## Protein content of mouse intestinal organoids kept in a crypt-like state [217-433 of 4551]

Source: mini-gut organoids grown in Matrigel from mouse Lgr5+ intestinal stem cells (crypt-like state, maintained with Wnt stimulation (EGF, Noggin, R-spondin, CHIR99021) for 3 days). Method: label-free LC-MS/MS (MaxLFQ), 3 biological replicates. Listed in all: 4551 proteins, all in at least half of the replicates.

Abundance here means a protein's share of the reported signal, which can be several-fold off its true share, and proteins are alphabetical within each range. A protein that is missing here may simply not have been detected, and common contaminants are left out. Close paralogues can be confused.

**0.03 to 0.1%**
- Acaa2 (3-ketoacyl-CoA thiolase, mitochondrial)
- Acat1 (Acetyl-CoA acetyltransferase, mitochondrial)
- Acat2 (Acetyl-CoA acetyltransferase, cytosolic)
- Acly (ATP-citrate synthase)
- Acsl5 (Long-chain-fatty-acid--CoA ligase 5)
- Acta1/Actc1/Acta2/… (Actin, alpha skeletal muscle)
- Actr3 (Actin-related protein 3)
- Agr2 (Anterior gradient protein 2 homolog)
- Aifm1 (Apoptosis-inducing factor 1, mitochondrial)
- Akr1c13 (Aldo-keto reductase family 1 member C13)
- Anp32a (Acidic leucine-rich nuclear phosphoprotein 32 family member A)
- Anxa13 (Annexin A13)
- Anxa3 (Annexin A3)
- Arf1/Arf3/Arf2 (ADP-ribosylation factor 1)
- Arhgdia (Rho GDP-dissociation inhibitor 1)
- Arpc1b (Actin-related protein 2/3 complex subunit 1B)
- Atic (Bifunctional purine biosynthesis protein ATIC)
- Atp1b1 (Sodium/potassium-transporting ATPase subunit beta-1)
- Atp2a2 (Sarcoplasmic/endoplasmic reticulum calcium ATPase 2)
- Atp5f1c (ATP synthase F(1) complex subunit gamma, mitochondrial)
- Atp5pb (ATP synthase peripheral stalk subunit b, mitochondrial)
- Bdh1 (D-beta-hydroxybutyrate dehydrogenase, mitochondrial)
- Cad (Multifunctional protein CAD)
- Cap1 (Adenylyl cyclase-associated protein 1)
- Cat (Catalase)
- Cbr1 (Carbonyl reductase [NADPH] 1)
- Cdc42 (Cell division control protein 42 homolog)
- Cdh1 (Cadherin-1)
- Chd4 (Chromodomain-helicase-DNA-binding protein 4)
- Ckb (Creatine kinase B-type)
- Clu (Clusterin)
- Copa (Coatomer subunit alpha)
- Copb1 (Coatomer subunit beta)
- Cox4i1 (Cytochrome c oxidase subunit 4 isoform 1, mitochondrial)
- Cyb5a (Cytochrome b5)
- Cyb5b (Cytochrome b5 type B)
- Cyc1 (Cytochrome c1, heme protein, mitochondrial)
- Cyp51a1 (Lanosterol 14-alpha demethylase)
- Dars1 (Aspartate--tRNA ligase, cytoplasmic)
- Dbi (Acyl-CoA-binding protein)
- Ddost (Dolichyl-diphosphooligosaccharide--protein glycosyltransferase 48 kDa subunit)
- Ddx39b (Spliceosome RNA helicase Ddx39b)
- Dhx15 (ATP-dependent RNA helicase DHX15)
- Dld (Dihydrolipoyl dehydrogenase, mitochondrial)
- Echs1 (Enoyl-CoA hydratase, mitochondrial)
- Eef1b (Elongation factor 1-beta)
- Eef1d (Elongation factor 1-delta)
- Eftud2 (116 kDa U5 small nuclear ribonucleoprotein component)
- Eif2s1 (Eukaryotic translation initiation factor 2 subunit 1)
- Eif2s3x/Eif2s3y (Eukaryotic translation initiation factor 2 subunit 3, X-linked)
- Eif3a (Eukaryotic translation initiation factor 3 subunit A)
- Eif3b (Eukaryotic translation initiation factor 3 subunit B)
- Eif4a3 (Eukaryotic initiation factor 4A-III)
- Eif4g1 (Eukaryotic translation initiation factor 4 gamma 1)
- Elavl1 (ELAV-like protein 1)
- Ephx1 (Epoxide hydrolase 1)
- Ero1a (ERO1-like protein alpha)
- Etfa (Electron transfer flavoprotein subunit alpha, mitochondrial)
- Etfb (Electron transfer flavoprotein subunit beta)
- Fbl (rRNA 2'-O-methyltransferase fibrillarin)
- Fdps (Farnesyl pyrophosphate synthase)
- Fh (Fumarate hydratase, mitochondrial)
- Fkbp4 (Peptidyl-prolyl cis-trans isomerase FKBP4)
- Fus (RNA-binding protein FUS)
- G6pdx (Glucose-6-phosphate 1-dehydrogenase X)
- Gars1 (Glycine--tRNA ligase)
- Gdi2 (Rab GDP dissociation inhibitor beta)
- Glud1 (Glutamate dehydrogenase 1, mitochondrial)
- Gmds (GDP-mannose 4,6 dehydratase)
- Gstm1 (Glutathione S-transferase Mu 1)
- Gsto1 (Glutathione S-transferase omega-1)
- H1-0 (Histone H1.0)
- Hadhb (Trifunctional enzyme subunit beta, mitochondrial)
- Hdlbp (Vigilin)
- Hmgb2 (High mobility group protein B2)
- Hnrnpa0 (Heterogeneous nuclear ribonucleoprotein A0)
- Hnrnpd (Heterogeneous nuclear ribonucleoprotein D0)
- Hsd17b12 (Very-long-chain 3-oxoacyl-CoA reductase)
- Hsd17b4 (Peroxisomal multifunctional enzyme type 2)
- Iars1 (Isoleucine--tRNA ligase, cytoplasmic)
- Idh1 (Isocitrate dehydrogenase [NADP] cytoplasmic)
- Idh3a (Isocitrate dehydrogenase [NAD] subunit alpha, mitochondrial)
- Impdh2 (Inosine-5'-monophosphate dehydrogenase 2)
- Ipo5 (Importin-5)
- Khsrp (Far upstream element-binding protein 2)
- Kpnb1 (Importin subunit beta-1)
- Lad1 (Ladinin-1)
- Lamb1 (Laminin subunit beta-1)
- Lamc1 (Laminin subunit gamma-1)
- Lars1 (Leucine--tRNA ligase, cytoplasmic)
- Lbr (Delta(14)-sterol reductase LBR)
- Lima1 (LIM domain and actin-binding protein 1)
- Lonp1 (Lon protease homolog, mitochondrial)
- Lta4h (Leukotriene A-4 hydrolase)
- Macroh2a1 (Core histone macro-H2A.1)
- Mcm2 (DNA replication licensing factor MCM2)
- Mcm6 (DNA replication licensing factor MCM6)
- Mcm7 (DNA replication licensing factor MCM7)
- Mdh1 (Malate dehydrogenase, cytoplasmic)
- Mki67 (Proliferation marker protein Ki-67)
- Mtarc2 (Mitochondrial amidoxime reducing component 2)
- Mtco2 (Cytochrome c oxidase subunit 2)
- Mttp (Microsomal triglyceride transfer protein large subunit)
- Mvp (Major vault protein)
- Myl12b/Myl9 (Myosin regulatory light chain 12B)
- Myo1d (Unconventional myosin-Id)
- Myo6 (Unconventional myosin-VI)
- Myo7b (Unconventional myosin-VIIb)
- Nars1 (Asparagine--tRNA ligase, cytoplasmic)
- Ndufs1 (NADH-ubiquinone oxidoreductase 75 kDa subunit, mitochondrial)
- Nme2 (Nucleoside diphosphate kinase B)
- Nono (Non-POU domain-containing octamer-binding protein)
- Nop56 (Nucleolar protein 56)
- Nop58 (Nucleolar protein 58)
- Nsdhl (Sterol-4-alpha-carboxylate 3-dehydrogenase, decarboxylating)
- Numa1 (Nuclear mitotic apparatus protein 1)
- Ogdh (2-oxoglutarate dehydrogenase complex component E1)
- Pcna (Proliferating cell nuclear antigen)
- Pdcd6ip (Programmed cell death 6-interacting protein)
- Pebp1 (Phosphatidylethanolamine-binding protein 1)
- Pfkl (ATP-dependent 6-phosphofructokinase, liver type)
- Pfkp (ATP-dependent 6-phosphofructokinase, platelet type)
- Phgdh (D-3-phosphoglycerate dehydrogenase)
- Pitrm1 (Presequence protease, mitochondrial)
- Plcb3 (1-phosphatidylinositol 4,5-bisphosphate phosphodiesterase beta-3)
- Pls1 (Plastin-1)
- Por (NADPH--cytochrome P450 reductase)
- Ppp2r1a (Serine/threonine-protein phosphatase 2A 65 kDa regulatory subunit A alpha isoform)
- Prdx4 (Peroxiredoxin-4)
- Prkcsh (Glucosidase 2 subunit beta)
- Prpf19 (Pre-mRNA-processing factor 19)
- Prpf8 (Pre-mRNA-processing-splicing factor 8)
- Psmd11 (26S proteasome non-ATPase regulatory subunit 11)
- Psmd2 (26S proteasome non-ATPase regulatory subunit 2)
- Psmd3 (26S proteasome non-ATPase regulatory subunit 3)
- Ptgr1 (Prostaglandin reductase 1)
- Rab11b/Rab11a (Ras-related protein Rab-11B)
- Rab1a (Ras-related protein Rab-1A)
- Ranbp2 (E3 SUMO-protein ligase RanBP2)
- Rars1 (Arginine--tRNA ligase, cytoplasmic)
- Rbbp7 (Histone-binding protein RBBP7)
- Rbmxl1 (RNA binding motif protein, X-linked-like-1)
- Rnh1 (Ribonuclease inhibitor)
- Rpl10a (Large ribosomal subunit protein uL1)
- Rpl13a (Large ribosomal subunit protein uL13)
- Rpl14 (Large ribosomal subunit protein eL14)
- Rpl19 (Large ribosomal subunit protein eL19)
- Rpl21 (Large ribosomal subunit protein eL21)
- Rpl23 (Large ribosomal subunit protein uL14)
- Rpl24 (Large ribosomal subunit protein eL24)
- Rpl26 (Large ribosomal subunit protein uL24)
- Rpl27a (Large ribosomal subunit protein uL15)
- Rpl29 (Large ribosomal subunit protein eL29)
- Rpl30 (Large ribosomal subunit protein eL30)
- Rpl31 (Large ribosomal subunit protein eL31)
- Rpl32 (Large ribosomal subunit protein eL32)
- Rpl34 (Large ribosomal subunit protein eL34)
- Rpl35 (Large ribosomal subunit protein uL29)
- Rpl35a (Large ribosomal subunit protein eL33)
- Rpl37a (Large ribosomal subunit protein eL43)
- Rpl9 (Large ribosomal subunit protein uL6)
- Rplp1 (Large ribosomal subunit protein P1)
- Rps10 (Small ribosomal subunit protein eS10)
- Rps12 (Small ribosomal subunit protein eS12)
- Rps14 (Small ribosomal subunit protein uS11)
- Rps15a (Small ribosomal subunit protein uS8)
- Rps20 (Small ribosomal subunit protein uS10)
- Rps23 (Small ribosomal subunit protein uS12)
- Rps25 (Small ribosomal subunit protein eS25)
- Rps26 (Small ribosomal subunit protein eS26)
- Rps27a/Uba52/Ubb/… (Ubiquitin-ribosomal protein eS31 fusion protein)
- Rps6ka1 (Ribosomal protein S6 kinase alpha-1)
- Rsl1d1 (Ribosomal L1 domain-containing protein 1)
- S100a11 (Protein S100-A11)
- Sdhb (Succinate dehydrogenase [ubiquinone] iron-sulfur subunit, mitochondrial)
- Set (Protein SET)
- Sf3b1 (Splicing factor 3B subunit 1)
- Sf3b3 (Splicing factor 3B subunit 3)
- Sfn (14-3-3 protein sigma)
- Slc12a2 (Solute carrier family 12 member 2)
- Slc25a1 (Tricarboxylate transport protein, mitochondrial)
- Smarca5 (SWI/SNF-related matrix-associated actin-dependent regulator of chromatin subfamily A member 5)
- Snrnp200 (U5 small nuclear ribonucleoprotein 200 kDa helicase)
- Sod1 (Superoxide dismutase [Cu-Zn])
- Sqor (Sulfide:quinone oxidoreductase, mitochondrial)
- Srsf1 (Serine/arginine-rich splicing factor 1)
- Srsf3 (Serine/arginine-rich splicing factor 3)
- Srsf7 (Serine/arginine-rich splicing factor 7)
- Ssb (Lupus La protein homolog)
- Stip1 (Stress-induced-phosphoprotein 1)
- Suclg1 (Succinate--CoA ligase [ADP/GDP-forming] subunit alpha, mitochondrial)
- Suclg2 (Succinate--CoA ligase [GDP-forming] subunit beta, mitochondrial)
- Supt16h (FACT complex subunit SPT16)
- Syncrip (Heterogeneous nuclear ribonucleoprotein Q)
- Tardbp (TAR DNA-binding protein 43)
- Tecr (Very-long-chain enoyl-CoA reductase)
- Tfrc (Transferrin receptor protein 1)
- Thrap3 (Thyroid hormone receptor-associated protein 3)
- Timm44 (Mitochondrial import inner membrane translocase subunit TIM44)
- Tjp2 (Tight junction protein 2)
- Tkfc (Triokinase/FMN cyclase)
- Tmpo (Lamina-associated polypeptide 2, isoforms alpha/zeta)
- Top1 (DNA topoisomerase 1)
- Top2a (DNA topoisomerase 2-alpha)
- Tpm4 (Tropomyosin alpha-4 chain)
- Tpr (Nucleoprotein TPR)
- Trap1 (Heat shock protein 75 kDa, mitochondrial)
- Tspan8 (Tetraspanin-8)
- Txndc5 (Thioredoxin domain-containing protein 5)
- Ugdh (UDP-glucose 6-dehydrogenase)
- Uggt1 (UDP-glucose:glycoprotein glucosyltransferase 1)
- Uqcrfs1 (Cytochrome b-c1 complex subunit Rieske, mitochondrial)
- Vapa (Vesicle-associated membrane protein-associated protein A)
- Vcl (Vinculin)
- Vdac3 (Non-selective voltage-gated ion channel VDAC3)
- Wdr1 (WD repeat-containing protein 1)
- Ywhaq (14-3-3 protein theta)